# Ketohexose

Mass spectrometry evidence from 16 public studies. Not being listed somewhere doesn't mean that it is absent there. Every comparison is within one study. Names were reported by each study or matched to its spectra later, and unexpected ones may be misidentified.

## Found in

- blood serum (Mus musculus) [3 studies]
- blood plasma (Homo sapiens) [2 studies]
- skeletal muscle (Mus musculus) [2 studies]
- heart (Rattus norvegicus) [2 studies]
- feces (Felis catus) [1 study]
- feces (Homo sapiens) [1 study]
- gastrocnemius muscle (Mus musculus) [1 study]
- heart (Mus musculus) [1 study]
- heart left ventricle (Mus musculus) [1 study]
- liver (Mus musculus) [1 study]
- cecal contents (Mus musculus with Clostridium sporogenes) [1 study]
- feces (Mus musculus with Clostridium sporogenes) [1 study]
- urine (Mus musculus) [1 study]
- cecal contents (Mus musculus with Bacteroides thetaiotaomicron with Clostridium sporogenes with Escherichia coli) [1 study]
- cecal contents (Mus musculus with Bacteroides thetaiotaomicron with Clostridium sporogenes with Escherichia coli with Clostridioides difficile) [1 study]
- brain (Rattus norvegicus) [1 study]
- liver (Rattus norvegicus) [1 study]
- blood plasma (Rattus norvegicus) [1 study]
- feces (Sus scrofa) [1 study]
- feces (Sus scrofa with Escherichia coli) [1 study]
- feces (microbial community with Canis lupus familiaris) [1 study]

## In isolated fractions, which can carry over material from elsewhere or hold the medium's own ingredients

- C2C12 myotubes, culture medium (Mus musculus) [1 study]
- HL-1 cells, culture medium (Mus musculus) [1 study]

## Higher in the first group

- human amylin transgenic (HIP) vs wild type — plasma of 1-year-old rats — 2.2x (n=10)
- HIP human amylin transgenic vs wild type — brain of 1-year-old rats — 24x (n=10)
- clindamycin with placebo (days 26-28) vs baseline — feces of healthy adult domestic shorthair cats — 2.6x (n=8)
- clindamycin with synbiotic (days 26-28) vs baseline — feces of healthy adult domestic shorthair cats — 1.8x (n=8)
- human amylin transgenic (HIP) vs wild type — heart tissue of 1-year-old rats — 22x (n=8)
- ischemia-reperfusion injury vs no injury, in sedentary rats — hearts of Sprague-Dawley rats, ex vivo perfused — 1.9x (n=10)
- ischemia-reperfusion injury vs no injury, in exercise-trained rats — hearts of Sprague-Dawley rats, ex vivo perfused — 2.5x (n=8)

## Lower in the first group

- human amylin transgenic (HIP) vs wild type — liver of 1-year-old rats — 3.2x (n=10)